## Synechococcus elongatus PCC 11802 metabolites at 1% CO2 versus ambient air

Cells of the freshwater cyanobacterium Synechococcus elongatus PCC 11802 were grown in shake flasks under either ambient air or air enriched to 1% CO2, with light and temperature otherwise the same, and were harvested in exponential phase. Cyanobacteria fix CO2 through the Calvin–Benson cycle, and at ambient CO2 they rely on an energy-consuming carbon-concentrating mechanism, so extra CO2 can increase the carbon supply to the cell. A targeted panel of central carbon metabolites was measured by LC-MS against a 13C-labelled internal standard.

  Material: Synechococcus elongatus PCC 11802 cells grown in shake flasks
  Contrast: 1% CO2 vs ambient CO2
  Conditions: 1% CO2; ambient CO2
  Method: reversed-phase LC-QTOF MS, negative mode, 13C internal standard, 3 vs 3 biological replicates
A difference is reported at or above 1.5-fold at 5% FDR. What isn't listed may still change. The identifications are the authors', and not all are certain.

Of 21 compounds tested, 10 were higher and none lower in “1% CO2” than in “ambient CO2”.

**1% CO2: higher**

| metabolite | fold change | same direction in |
| --- | --- | --- |
| Sucrose 6-phosphate | 19x | 3/3 |
| Sedoheptulose 1,7-bisphosphate | 9.2x | 3/3 |
| Sucrose | 4.5x | 3/3 |
| Fructose 6-phosphate | 3.6x | 3/3 |
| Glucose 6-phosphate | 3.6x | 3/3 |
| Sedoheptulose 7-phosphate | 2.8x | 3/3 |
| Fructose 1,6-bisphosphate | 2.5x | 3/3 |
| Aspartic acid | 2.2x | 3/3 |
| AMP | 1.9x | 3/3 |
| UDP-glucose | 1.7x | 3/3 |

The metabolites that rise are mostly sugar phosphates of the Calvin–Benson cycle and of hexose metabolism, together with the sucrose synthesis route, with sucrose 6-phosphate and sucrose itself among the largest increases. This fits a greater flow of fixed carbon into storage and soluble sugars when CO2 is plentiful. Ribulose 1,5-bisphosphate and 3-phosphoglycerate were not among the metabolites that rose.